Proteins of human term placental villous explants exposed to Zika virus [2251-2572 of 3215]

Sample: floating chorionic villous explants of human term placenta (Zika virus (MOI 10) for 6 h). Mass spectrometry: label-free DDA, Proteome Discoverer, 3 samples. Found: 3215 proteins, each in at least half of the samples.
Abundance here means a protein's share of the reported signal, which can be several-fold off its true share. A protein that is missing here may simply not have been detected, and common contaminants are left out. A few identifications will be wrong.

Ufm1-specific protease 2 (UFSP2): 8.5 ppm; Aldehyde dehydrogenase, mitochondrial (ALDH2): 8.5 ppm; Nuclear autoantigen Sp-100 (SP100): 8.5 ppm; Sorting and assembly machinery component 50 homolog (SAMM50): 8.4 ppm; Putative peptidyl-tRNA hydrolase PTRHD1 (PTRHD1): 8.4 ppm; Transducin-like enhancer protein 3 (TLE3): 8.4 ppm; Ras-related protein Rab-13 (RAB13): 8.4 ppm; SH3 and PX domain-containing protein 2B (SH3PXD2B): 8.4 ppm; Eukaryotic translation initiation factor 3 subunit J (EIF3J): 8.4 ppm; Vacuolar protein sorting-associated protein 4A (VPS4A): 8.4 ppm; Cysteine-rich secretory protein LCCL domain-containing 2 (CRISPLD2): 8.4 ppm; Clathrin heavy chain 2 (CLTCL1): 8.3 ppm; COP9 signalosome complex subunit 5 (COPS5): 8.3 ppm; Choline-phosphate cytidylyltransferase A (PCYT1A): 8.3 ppm; Deaminated glutathione amidase (NIT1): 8.3 ppm; Tapasin (TAPBP): 8.3 ppm; Oxaloacetate tautomerase FAHD2A, mitochondrial (FAHD2A): 8.3 ppm; TP53-binding protein 1 (TP53BP1): 8.3 ppm; Complement factor H (CFH): 8.2 ppm; Epoxide hydrolase 1 (EPHX1): 8.2 ppm; Patatin-like phospholipase domain-containing protein 6 (PNPLA6): 8.2 ppm; YLP motif-containing protein 1 (YLPM1): 8.2 ppm; Tumor necrosis factor alpha-induced protein 8 (TNFAIP8): 8.2 ppm; Cleavage and polyadenylation specificity factor subunit 2 (CPSF2): 8.2 ppm; Uncharacterized protein C6orf47 (C6orf47): 8.2 ppm; Nuclear factor NF-kappa-B p105 subunit (NFKB1): 8.2 ppm; Metalloproteinase inhibitor 2 (TIMP2): 8.1 ppm; NADH dehydrogenase [ubiquinone] 1 alpha subcomplex subunit 6 (NDUFA6): 8.1 ppm; Syntaxin-3 (STX3): 8.1 ppm.
RNA-binding protein 10 (RBM10): 8.1 ppm; Mitochondrial disaggregase (CLPB): 8.1 ppm; U6 snRNA-associated Sm-like protein LSm8 (LSM8): 8 ppm; Unconventional myosin-VI (MYO6): 8 ppm; Sodium-dependent multivitamin transporter (SLC5A6): 8 ppm; Calcium homeostasis endoplasmic reticulum protein (CHERP): 8 ppm; Apolipoprotein M (APOM): 8 ppm; DDB1- and CUL4-associated factor 1 (DCAF1): 8 ppm; Inactive tyrosine-protein kinase PEAK1 (PEAK1): 8 ppm; Sulfite oxidase, mitochondrial (SUOX): 7.9 ppm; Eukaryotic translation initiation factor 1 (EIF1): 7.9 ppm; DNA-directed RNA polymerase II subunit RPB2 (POLR2B): 7.9 ppm; Clathrin interactor 1 (CLINT1): 7.9 ppm; Microtubule-associated protein tau (MAPT): 7.9 ppm; Heterogeneous nuclear ribonucleoprotein L-like (HNRNPLL): 7.9 ppm; V-type proton ATPase subunit C 1 (ATP6V1C1): 7.9 ppm; SWI/SNF-related matrix-associated actin-dependent regulator of chromatin subfamily D member 2 (SMARCD2): 7.8 ppm; Protein unc-45 homolog A (UNC45A): 7.8 ppm; U6 snRNA-associated Sm-like protein LSm2 (LSM2): 7.8 ppm; Chitinase domain-containing protein 1 (CHID1): 7.8 ppm; Caspase-1 (CASP1): 7.8 ppm; Bridge-like lipid transfer protein family member 2 (BLTP2): 7.8 ppm; Protein CutA (CUTA): 7.8 ppm; Brefeldin A-inhibited guanine nucleotide-exchange protein 2 (ARFGEF2): 7.8 ppm; Transmembrane protein 209 (TMEM209): 7.8 ppm; RNA-binding protein 15 (RBM15): 7.8 ppm; Rho guanine nucleotide exchange factor 12 (ARHGEF12): 7.8 ppm; Developmentally-regulated GTP-binding protein 1 (DRG1): 7.7 ppm; Serine/threonine-protein phosphatase CPPED1 (CPPED1): 7.7 ppm.
Liprin-alpha-1 (PPFIA1): 7.7 ppm; Ubiquitin-like-conjugating enzyme ATG3 (ATG3): 7.7 ppm; Alpha-mannosidase 2 (MAN2A1): 7.7 ppm; NEDD8-activating enzyme E1 catalytic subunit (UBA3): 7.7 ppm; U2 small nuclear ribonucleoprotein B'' (SNRPB2): 7.7 ppm; Regulator of microtubule dynamics protein 1 (RMDN1): 7.6 ppm; Optineurin (OPTN): 7.6 ppm; DNA-directed RNA polymerases I, II, and III subunit RPABC1 (POLR2E): 7.6 ppm; Serine/threonine-protein kinase OSR1 (OXSR1): 7.6 ppm; Paired amphipathic helix protein Sin3a (SIN3A): 7.6 ppm; ADP-ribosylation factor-like protein 15 (ARL15): 7.6 ppm; Replication protein A 14 kDa subunit (RPA3): 7.6 ppm; Putative heat shock protein HSP 90-beta 4 (HSP90AB4P): 7.6 ppm; Metalloproteinase inhibitor 3 (TIMP3): 7.5 ppm; Adenylosuccinate lyase (ADSL): 7.5 ppm; ER membrane protein complex subunit 4 (EMC4): 7.5 ppm; Aldehyde dehydrogenase family 3 member A2 (ALDH3A2): 7.5 ppm; Glutathione peroxidase 3 (GPX3): 7.5 ppm; DNA replication licensing factor MCM5 (MCM5): 7.5 ppm; Transmembrane and ubiquitin-like domain-containing protein 1 (TMUB1): 7.5 ppm; Nucleoside diphosphate kinase 3 (NME3): 7.5 ppm; Beta-catenin-like protein 1 (CTNNBL1): 7.5 ppm; Endoplasmic reticulum metallopeptidase 1 (ERMP1): 7.5 ppm; Nuclear distribution protein nudE-like 1 (NDEL1): 7.4 ppm, seen in 2 of 3; Inactive C-alpha-formylglycine-generating enzyme 2 (SUMF2): 7.4 ppm; Metaxin-1 (MTX1): 7.4 ppm; Inosine triphosphate pyrophosphatase (ITPA): 7.4 ppm; Retinol dehydrogenase 10 (RDH10): 7.4 ppm; Methyl-CpG-binding protein 2 (MECP2): 7.4 ppm.
Protein phosphatase 1 regulatory subunit 12B (PPP1R12B): 7.4 ppm; Sphingosine-1-phosphate phosphatase 1 (SGPP1): 7.4 ppm; Transport and Golgi organization protein 1 homolog (MIA3): 7.3 ppm; Aspartate--tRNA ligase, mitochondrial (DARS2): 7.3 ppm; Dihydropyrimidinase-related protein 1 (CRMP1): 7.3 ppm; Signal transducing adapter molecule 2 (STAM2): 7.3 ppm; Peflin (PEF1): 7.2 ppm; Golgi reassembly-stacking protein 2 (GORASP2): 7.2 ppm; Histidine--tRNA ligase, mitochondrial (HARS2): 7.2 ppm; GDP-fucose protein O-fucosyltransferase 1 (POFUT1): 7.1 ppm; Pleckstrin homology domain-containing family O member 2 (PLEKHO2): 7.1 ppm; Testis-expressed protein 10 (TEX10): 7.1 ppm; Leucine-rich repeat flightless-interacting protein 2 (LRRFIP2): 7.1 ppm; RNA-binding protein 26 (RBM26): 7.1 ppm; E3 ubiquitin-protein ligase TRIP12 (TRIP12): 7.1 ppm; Polyunsaturated fatty acid 5-lipoxygenase (ALOX5): 7.1 ppm; Guanylate kinase (GUK1): 7.1 ppm; Pleckstrin homology-like domain family A member 2 (PHLDA2): 7 ppm; Germinal-center associated nuclear protein (MCM3AP): 7 ppm; Adhesion G-protein coupled receptor G1 (ADGRG1): 7 ppm; Golgi resident protein GCP60 (ACBD3): 7 ppm; Inter-alpha-trypsin inhibitor heavy chain H3 (ITIH3): 7 ppm; Trophoblast glycoprotein (TPBG): 7 ppm; DNA repair protein XRCC1 (XRCC1): 7 ppm; Rab11 family-interacting protein 1 (RAB11FIP1): 6.9 ppm; Transmembrane 9 superfamily member 4 (TM9SF4): 6.9 ppm; FMR1-interacting protein NUFIP2 (NUFIP2): 6.9 ppm; Tax1-binding protein 3 (TAX1BP3): 6.9 ppm; Calmin (CLMN): 6.9 ppm.
Hemoglobin subunit epsilon (HBE1): 6.9 ppm; Microtubule-associated protein RP/EB family member 3 (MAPRE3): 6.9 ppm; Glypican-4 (GPC4): 6.8 ppm; U6 snRNA-associated Sm-like protein LSm1 (LSM1): 6.8 ppm; Nucleoporin NDC1 (NDC1): 6.7 ppm; WD repeat and FYVE domain-containing protein 1 (WDFY1): 6.7 ppm; U1 small nuclear ribonucleoprotein C (SNRPC): 6.7 ppm; Syntaxin-binding protein 6 (STXBP6): 6.7 ppm; Cytoplasmic protein NCK2 (NCK2): 6.7 ppm; La-related protein 1 (LARP1): 6.7 ppm; Aladin (AAAS): 6.7 ppm; Translocating chain-associated membrane protein 1 (TRAM1): 6.7 ppm; Pyridoxal phosphate homeostasis protein (PLPBP): 6.7 ppm; Phosphatidylinositol 5-phosphate 4-kinase type-2 alpha (PIP4K2A): 6.7 ppm; Acetyl-CoA acetyltransferase, cytosolic (ACAT2): 6.6 ppm; CCR4-NOT transcription complex subunit 1 (CNOT1): 6.6 ppm; Zinc finger CCCH-type antiviral protein 1-like (ZC3HAV1L): 6.6 ppm; COP9 signalosome complex subunit 1 (GPS1): 6.6 ppm; Mitochondrial import inner membrane translocase subunit TIM50 (TIMM50): 6.6 ppm; ADP-ribosylation factor-like protein 3 (ARL3): 6.5 ppm; Ubiquitin-like protein NEDD8 (NEDD8): 6.5 ppm; Coiled-coil domain-containing protein 90B, mitochondrial (CCDC90B): 6.5 ppm; Negative elongation factor B (NELFB): 6.5 ppm; Gamma-enolase (ENO2): 6.5 ppm; Signal recognition particle subunit SRP54 (SRP54): 6.5 ppm; Membrane cofactor protein (CD46): 6.5 ppm; Stimulator of interferon genes protein (STING1): 6.5 ppm; Serine/threonine-protein phosphatase 5 (PPP5C): 6.5 ppm; Neutral amino acid transporter B(0) (SLC1A5): 6.5 ppm.
Small COPII coat GTPase SAR1B (SAR1B): 6.4 ppm; Complex I assembly factor ACAD9, mitochondrial (ACAD9): 6.4 ppm; Coiled-coil domain-containing protein 6 (CCDC6): 6.4 ppm; Serine/threonine-protein kinase Nek9 (NEK9): 6.4 ppm; Cystatin-B (CSTB): 6.4 ppm; Ubiquitin carboxyl-terminal hydrolase 15 (USP15): 6.4 ppm; Transmembrane emp24 domain-containing protein 5 (TMED5): 6.4 ppm; Cytoplasmic dynein 1 light intermediate chain 1 (DYNC1LI1): 6.4 ppm; Protein POF1B (POF1B): 6.4 ppm; Echinoderm microtubule-associated protein-like 2 (EML2): 6.3 ppm; Ragulator complex protein LAMTOR1 (LAMTOR1): 6.3 ppm; Protein VAC14 homolog (VAC14): 6.3 ppm; DBIRD complex subunit ZNF326 (ZNF326): 6.3 ppm; Nucleolysin TIAR (TIAL1): 6.3 ppm; COP9 signalosome complex subunit 6 (COPS6): 6.3 ppm; Nuclear RNA export factor 1 (NXF1): 6.3 ppm; RNA-binding protein with multiple splicing (RBPMS): 6.3 ppm; Protein HTATIP2 (HTATIP2): 6.3 ppm; Guanylate-binding protein 1 (GBP1): 6.3 ppm; Haptoglobin (HP): 6.3 ppm; Protein phosphatase methylesterase 1 (PPME1): 6.3 ppm; ATP synthase F(0) complex subunit j, mitochondrial (ATP5MJ): 6.3 ppm; Receptor-type tyrosine-protein phosphatase F (PTPRF): 6.2 ppm; Profilin-2 (PFN2): 6.2 ppm; DNA replication licensing factor MCM2 (MCM2): 6.2 ppm; Autophagy-related protein 9A (ATG9A): 6.2 ppm; Striatin (STRN): 6.2 ppm; Cytosolic Fe-S cluster assembly factor NUBP2 (NUBP2): 6.2 ppm; Cytochrome c oxidase subunit 4 isoform 2, mitochondrial (COX4I2): 6.2 ppm.
AT-rich interactive domain-containing protein 3A (ARID3A): 6.2 ppm; Vacuolar protein sorting-associated protein 33B (VPS33B): 6.2 ppm; Dedicator of cytokinesis protein 7 (DOCK7): 6.2 ppm; Beta-2-syntrophin (SNTB2): 6.2 ppm; NADPH-dependent 3-demethoxyubiquinone 3-hydroxylase, mitochondrial (COQ7): 6.1 ppm; Lysosomal alpha-mannosidase (MAN2B1): 6.1 ppm; Latent-transforming growth factor beta-binding protein 4 (LTBP4): 6.1 ppm; LIM domain only protein 7 (LMO7): 6.1 ppm; Sorting nexin-8 (SNX8): 6.1 ppm; Pleckstrin homology domain-containing family F member 2 (PLEKHF2): 6 ppm; YTH domain-containing family protein 3 (YTHDF3): 6 ppm; Translational activator of cytochrome c oxidase 1 (TACO1): 6 ppm; GDP-Man:Man(3)GlcNAc(2)-PP-Dol alpha-1,2-mannosyltransferase (ALG11): 6 ppm; Folate receptor alpha (FOLR1): 6 ppm; 5-hydroxymethyl-dUMP N-hydrolase (DNPH1): 6 ppm; Protein NOXP20 (FAM114A1): 5.9 ppm; NADH dehydrogenase [ubiquinone] 1 beta subcomplex subunit 3 (NDUFB3): 5.9 ppm; Protein O-glucosyltransferase 3 (POGLUT3): 5.9 ppm; 45 kDa calcium-binding protein (SDF4): 5.9 ppm; SLIT-ROBO Rho GTPase-activating protein 2 (SRGAP2): 5.9 ppm; Glutathione peroxidase 7 (GPX7): 5.9 ppm; Protein ELYS (AHCTF1): 5.9 ppm; Sedoheptulokinase (SHPK): 5.8 ppm; Procollagen-lysine,2-oxoglutarate 5-dioxygenase 2 (PLOD2): 5.8 ppm; Activator of 90 kDa heat shock protein ATPase homolog 1 (AHSA1): 5.8 ppm; Hematopoietic progenitor cell antigen CD34 (CD34): 5.8 ppm; Interferon-induced, double-stranded RNA-activated protein kinase (EIF2AK2): 5.8 ppm; Furin (FURIN): 5.8 ppm; Nuclear cap-binding protein subunit 1 (NCBP1): 5.7 ppm.
Plasmalemma vesicle-associated protein (PLVAP): 5.7 ppm; Probable ATP-dependent RNA helicase DDX23 (DDX23): 5.7 ppm; Lysophosphatidylcholine acyltransferase 1 (LPCAT1): 5.7 ppm; GPI-anchor transamidase (PIGK): 5.7 ppm; Multifunctional protein CAD (CAD): 5.7 ppm; Heat shock protein beta-6 (HSPB6): 5.6 ppm; Cysteine desulfurase (NFS1): 5.6 ppm; Double-strand break repair protein MRE11 (MRE11): 5.6 ppm; YTH domain-containing family protein 2 (YTHDF2): 5.6 ppm; SR-related and CTD-associated factor 4 (SCAF4): 5.6 ppm; Scaffold attachment factor B2 (SAFB2): 5.6 ppm; Alkyldihydroxyacetonephosphate synthase, peroxisomal (AGPS): 5.6 ppm; Mapk-regulated corepressor-interacting protein 1 (MCRIP1): 5.6 ppm; Ribose-phosphate pyrophosphokinase 2 (PRPS2): 5.6 ppm; FHF complex subunit HOOK interacting protein 2A (FHIP2A): 5.6 ppm; THO complex subunit 7 (THOC7): 5.6 ppm; Dol-P-Man:Man(7)GlcNAc(2)-PP-Dol alpha-1,6-mannosyltransferase (ALG12): 5.5 ppm; X antigen family member 2 (XAGE2): 5.5 ppm; Sulfotransferase 1A1 (SULT1A1): 5.5 ppm; Serine/threonine-protein phosphatase PP1-gamma catalytic subunit (PPP1CC): 5.4 ppm; DNA replication licensing factor MCM6 (MCM6): 5.4 ppm; Exosome RNA helicase MTR4 (MTREX): 5.4 ppm; Insulin-like growth factor-binding protein 3 (IGFBP3): 5.4 ppm; Uncharacterized protein C11orf52 (C11orf52): 5.4 ppm; ORM1-like protein 1 (ORMDL1): 5.4 ppm; Centromere/kinetochore protein zw10 homolog (ZW10): 5.4 ppm; NEDD8-activating enzyme E1 regulatory subunit (NAE1): 5.4 ppm; Disco-interacting protein 2 homolog B (DIP2B): 5.4 ppm; Junctional adhesion molecule C (JAM3): 5.4 ppm.
E3 ubiquitin-protein ligase UBR4 (UBR4): 5.4 ppm; ATP-dependent Clp protease proteolytic subunit, mitochondrial (CLPP): 5.4 ppm; Serine/threonine-protein kinase MARK2 (MARK2): 5.4 ppm; ADP-ribosylation factor GTPase-activating protein 2 (ARFGAP2): 5.4 ppm; Polypeptide N-acetylgalactosaminyltransferase 2 (GALNT2): 5.4 ppm; Sulfide:quinone oxidoreductase, mitochondrial (SQOR): 5.4 ppm; Thioredoxin-related transmembrane protein 2 (TMX2): 5.4 ppm; General transcription factor II-I (GTF2I): 5.3 ppm; ADP-ribosylation factor GTPase-activating protein 1 (ARFGAP1): 5.3 ppm; Nucleoporin NUP188 (NUP188): 5.3 ppm; L-aminoadipate-semialdehyde dehydrogenase-phosphopantetheinyl transferase (AASDHPPT): 5.3 ppm; Adenylosuccinate synthetase isozyme 2 (ADSS2): 5.3 ppm; Spermidine synthase (SRM): 5.3 ppm; Reticulophagy regulator 3 (RETREG3): 5.3 ppm; GTP-binding protein 4 (GTPBP4): 5.3 ppm; Glutamine amidotransferase-like class 1 domain-containing protein 1 (GATD1): 5.3 ppm; Charged multivesicular body protein 5 (CHMP5): 5.3 ppm; Methionine aminopeptidase 1 (METAP1): 5.2 ppm; Caspase-4 (CASP4): 5.2 ppm; A disintegrin and metalloproteinase with thrombospondin motifs 4 (ADAMTS4): 5.2 ppm; Ribosyldihydronicotinamide dehydrogenase [quinone] (NQO2): 5.2 ppm; Amyloid-beta precursor protein (APP): 5.2 ppm; CXXC motif containing zinc binding protein (CZIB): 5.2 ppm; Proteasome activator complex subunit 3 (PSME3): 5.2 ppm; Acylglycerol kinase, mitochondrial (AGK): 5.2 ppm; UPF0598 protein C8orf82 (C8orf82): 5.2 ppm; Polyribonucleotide nucleotidyltransferase 1, mitochondrial (PNPT1): 5.2 ppm; Copper transport protein ATOX1 (ATOX1): 5.1 ppm; RNA-binding protein 7 (RBM7): 5.1 ppm.
Alpha-1,2-mannosyltransferase ALG9 (ALG9): 5.1 ppm; Optic atrophy 3 protein (OPA3): 5.1 ppm; Dehydrogenase/reductase SDR family member 4 (DHRS4): 5.1 ppm; Methionine aminopeptidase 2 (METAP2): 5.1 ppm; Signal transducer and activator of transcription 1-alpha/beta (STAT1): 5.1 ppm; RNA-binding protein Musashi homolog 2 (MSI2): 5.1 ppm; Succinate-semialdehyde dehydrogenase, mitochondrial (ALDH5A1): 5.1 ppm; Methylcrotonoyl-CoA carboxylase subunit alpha, mitochondrial (MCCC1): 5.1 ppm; Charged multivesicular body protein 2b (CHMP2B): 5 ppm, seen in 2 of 3; Microfibrillar-associated protein 1 (MFAP1): 5 ppm; ATP-binding cassette sub-family F member 2 (ABCF2): 5 ppm; [Pyruvate dehydrogenase [acetyl-transferring]]-phosphatase 1, mitochondrial (PDP1): 5 ppm; Lysosome-associated membrane glycoprotein 2 (LAMP2): 5 ppm; Symplekin (SYMPK): 5 ppm; DnaJ homolog subfamily C member 10 (DNAJC10): 5 ppm; Calcium homeostasis modulator protein 5 (CALHM5): 5 ppm; Inositol 1,4,5-trisphosphate-gated calcium channel ITPR1 (ITPR1): 5 ppm; Importin subunit alpha-5 (KPNA1): 5 ppm; Formin-like protein 3 (FMNL3): 5 ppm; Apolipoprotein B-100 (APOB): 5 ppm; Tissue factor pathway inhibitor (TFPI): 4.9 ppm; Peripheral plasma membrane protein CASK (CASK): 4.9 ppm; Dehydrogenase/reductase SDR family member 1 (DHRS1): 4.9 ppm; Equilibrative nucleoside transporter 1 (SLC29A1): 4.9 ppm, seen in 2 of 3; Antithrombin-III (SERPINC1): 4.9 ppm; Hippocalcin-like protein 1 (HPCAL1): 4.9 ppm; Chromatin target of PRMT1 protein (CHTOP): 4.9 ppm; Phospholipase A-2-activating protein (PLAA): 4.9 ppm; Transcription factor Sp3 (SP3): 4.9 ppm.
Protein C-mannosyl-transferase DPY19L1 (DPY19L1): 4.9 ppm; Exophilin-5 (EXPH5): 4.9 ppm; Aldehyde dehydrogenase X, mitochondrial (ALDH1B1): 4.9 ppm; Transportin-2 (TNPO2): 4.8 ppm; Large ribosomal subunit protein uL4m (MRPL4): 4.8 ppm; Serine/threonine-protein kinase mTOR (MTOR): 4.8 ppm; WW domain-binding protein 11 (WBP11): 4.8 ppm; Acireductone dioxygenase (ADI1): 4.8 ppm; Ras-related protein Rab-6C (RAB6C): 4.8 ppm; Ketosamine-3-kinase (FN3KRP): 4.8 ppm; Protein FAM83H (FAM83H): 4.8 ppm; Vacuolar protein-sorting-associated protein 36 (VPS36): 4.8 ppm; Peptidyl-prolyl cis-trans isomerase FKBP5 (FKBP5): 4.8 ppm; Cyclin-G-associated kinase (GAK): 4.8 ppm; 17S U2 SnRNP complex component HTATSF1 (HTATSF1): 4.8 ppm; Ragulator complex protein LAMTOR5 (LAMTOR5): 4.8 ppm; F-box only protein 7 (FBXO7): 4.7 ppm; Methylosome protein WDR77 (WDR77): 4.7 ppm; Apolipoprotein C-I (APOC1): 4.7 ppm; Transcriptional repressor p66-beta (GATAD2B): 4.7 ppm; Vacuolar protein sorting-associated protein 16 homolog (VPS16): 4.7 ppm; Microtubule-associated protein 1B (MAP1B): 4.7 ppm; Secretory carrier-associated membrane protein 1 (SCAMP1): 4.6 ppm; Mannose-1-phosphate guanylyltransferase catalytic subunit beta (GMPPB): 4.6 ppm; Arylsulfatase A (ARSA): 4.6 ppm; Ephrin type-B receptor 4 (EPHB4): 4.6 ppm; THO complex subunit 6 (THOC6): 4.6 ppm; Phosphatidate cytidylyltransferase 2 (CDS2): 4.6 ppm; Serine/threonine-protein phosphatase 2B catalytic subunit beta isoform (PPP3CB): 4.6 ppm.
Propionyl-CoA carboxylase beta chain, mitochondrial (PCCB): 4.6 ppm; Protein jagunal homolog 1 (JAGN1): 4.6 ppm; Stromal cell-derived factor 2-like protein 1 (SDF2L1): 4.6 ppm.